**PTPRO (Receptor-type tyrosine-protein phosphatase O) in Homo sapiens**

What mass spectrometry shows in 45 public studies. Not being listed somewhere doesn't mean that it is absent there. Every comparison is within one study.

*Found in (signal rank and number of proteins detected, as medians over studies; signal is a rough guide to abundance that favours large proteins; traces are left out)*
• glomerulus [#550 of 1900 (3 studies, 540 to 770)]
• kidney organoids [#1100 of 3800 (2 studies, 530 to 1700)]
• iPSC-derived cortical neurons [#1600 of 4600 (1 study)]
• urine [#1100 of 2000 (1 study)]
• kidney [#2200 of 6400 (1 study)]
• iPSC-derived microglia [#2400 of 6700 (2 studies, 2200 to 2500)]
• neutrophils [#2400 of 5000 (1 study)]
• iPSC-derived macrophages [#2900 of 7200 (2 studies, 2800 to 3000)]
• microglia [#3100 of 7200 (1 study)]
• iPSC-derived neurons [#3400 of 7500 (4 studies, 640 to 4300)]
• induced neurons [#3700 of 8000 (2 studies, 2100 to 5300)]
• monocyte-derived macrophages [#3200 of 5800 (2 studies, 2800 to 3600)]
• iPSC-derived neural cells [#4100 of 8300 (1 study)]
• iPSC-derived midbrain dopaminergic neurons [#4100 of 6800 (2 studies, 4000 to 4300)]
• BE(2)-C cells [#4600 of 7400 (1 study)]
• peripheral blood mononuclear cells [#4400 of 6600 (1 study)]
• hippocampal graft (Homo sapiens with Mus musculus) [#5200 of 7600 (1 study)]
• medulloblastoma [#5500 of 8200 (1 study)]
• medulloblastoma tumor [#5500 of 8300 (1 study)]
• prefrontal cortex [#5900 of 8500 (1 study)]

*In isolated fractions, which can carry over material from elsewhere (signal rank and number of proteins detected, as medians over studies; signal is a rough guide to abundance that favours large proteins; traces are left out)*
• urine, extracellular vesicles [#480 of 1600 (4 studies, 280 to 600)]
• SK-N-BE(2)-C cells, plasma membrane [#1300 of 4900 (1 study)]

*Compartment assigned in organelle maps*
• plasma membrane [iNeurons]

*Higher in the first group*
• cortical organoids (IDMA medium) vs undifferentiated iPSCs [10-week cortical organoids differentiated from human induced pluripotent stem cells vs human induced pluripotent stem cells (UCLiOO017-A-1 line)]: quantified only in IDMA organoid (n=3)
• cortical organoids (BrainPhys medium) vs undifferentiated iPSCs [10-week cortical organoids differentiated from human induced pluripotent stem cells vs human induced pluripotent stem cells (UCLiOO017-A-1 line)]: quantified only in BrainPhys organoid (n=3)
• 14 days of differentiation (PBS) vs undifferentiated [human neural stem cells differentiated in culture for 14 days vs human neural stem cells in culture]: quantified only in PBS (n=3)
• Ngn2-induced neurons (18 days) vs hiPSCs [human hiPSC-derived Ngn2-induced neurons vs human hiPSCs]: 16-fold (n=2)
• day 21 vs day 15 of differentiation [human iPSC-derived NGN2-induced glial-free excitatory neurons (igNeurons) differentiated from iPSCs]: 1.7-fold (n=3)
• day 7 of neuronal induction vs undifferentiated iPSCs [human iPSC-derived cells carrying doxycycline-inducible NGN2, cultured feeder-free]: quantified only in Day 7 neurons (n=3)
• day 14 of neuronal induction vs undifferentiated iPSCs [human iPSC-derived cells carrying doxycycline-inducible NGN2, cultured feeder-free]: quantified only in Day 14 neurons (n=3)
• day 18 vs day 0 of neuronal induction, 3D culture [human ReNcell neural stem cells differentiated into neurons]: 1.5-fold (n=2)
• day 90 vs day 60 [intact dorsal forebrain-enriched telencephalic organoids grown from human H9 embryonic stem cells]: 1.5-fold (n=3)
• PMA-differentiated M0 macrophages vs undifferentiated THP-1 monocytes [PMA-differentiated human THP-1 macrophages vs human THP-1 cells]: quantified only in M0 (n=3)

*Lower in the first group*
• hypoxia (1% O2, 48 h) vs normoxia at day 20 [iPSC-derived kidney organoids at day 20 of differentiation]: 2.4-fold (n=4)
• hypoxia (1% O2, 48 h) then 5-day normoxic recovery vs normoxia at day 25 [iPSC-derived kidney organoids at day 25 of differentiation]: 1.6-fold (n=4)
• day 34 vs day 22 of differentiation [kidney organoids differentiated from human induced pluripotent stem cells]: 7.1-fold (n=3)
• differentiation for 10 days vs undifferentiated, wild type [human SH-SY5Y neuroblastoma cells]: quantified only in WT undifferentiated (n=3)
• hypoxia vs normoxia, both at pH 7.4 [human SW1222 colorectal cancer cells]: 2.1-fold (n=3)
• hypoxia vs normoxia, both at pH 6.4 [human SW1222 colorectal cancer cells]: 25-fold (n=3)
• acidic pH 6.4 vs pH 7.4, both in hypoxia [human SW1222 colorectal cancer cells]: 15-fold (n=3)

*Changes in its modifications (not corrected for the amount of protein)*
• S402 and/or S403 and/or S406 phosphorylation (Q16827): DYRK1A(WT)-SFB overexpression vs parental [human RPE-1 retinal pigment epithelial cells]: 1.7-fold higher (n=4)
• S402 and/or S403 and/or S406 phosphorylation (Q16827): kinase-dead DYRK1A(K188R)-SFB vs wild-type DYRK1A-SFB overexpression [human RPE-1 retinal pigment epithelial cells]: 1.6-fold lower (n=4)